Small ribosomal subunit protein uS17 (rpsQ), Zymomonas mobilis

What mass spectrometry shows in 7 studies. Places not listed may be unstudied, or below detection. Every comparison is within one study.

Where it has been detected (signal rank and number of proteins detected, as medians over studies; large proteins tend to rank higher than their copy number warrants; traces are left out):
  cultured cells  no. 97 of 1500 (7 studies, 55 to 180)

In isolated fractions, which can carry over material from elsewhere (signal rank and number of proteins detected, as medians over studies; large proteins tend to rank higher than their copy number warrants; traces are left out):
  cultured cells, culture medium  no. 130 of 1200 (1 study)

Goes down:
  cellobiose-adapted growth vs glucose growth, in cell pellets of Zymomonas mobilis ZM4 expressing Caulobacter crescentus glycosyl hydrolase GH3: 2x (n=3)
  cellobiose-adapted growth vs glucose growth, in extracellular fraction (culture supernatant) of Zymomonas mobilis ZM4 expressing Caulobacter crescentus glycosyl hydrolase GH3: 3.6x (n=3)
  sucrose-adapted growth vs glucose growth, in extracellular fraction (culture supernatant) of Zymomonas mobilis ZM4 expressing Caulobacter crescentus glycosyl hydrolase GH3: 2x (n=3)
  minimal vs rich medium, anaerobic, growth phase, in Zymomonas mobilis ZM4 cells grown in minimal medium with glucose vs Zymomonas mobilis ZM4 cells grown in rich medium with glucose: 1.8x (n=3)
  ammonium-limited shift to N2 fixation (2 h) vs ammonium-replete control at 2 h, in anaerobic minimal-medium cultures of Zymomonas mobilis ZM4 grown on glucose: 2.8x (n=2)
  6 h vs first sample during ammonium-limited shift to N2 fixation, in anaerobic minimal-medium cultures of Zymomonas mobilis ZM4 grown on glucose: 3.4x (n=3)
  0.6 M ethanol vs untreated minimal medium, in Zymomonas mobilis ZM4 cultures grown anaerobically: 1.6x (n=3)
  0.8 M ethanol vs untreated minimal medium, in Zymomonas mobilis ZM4 cultures grown anaerobically: 1.6x (n=3)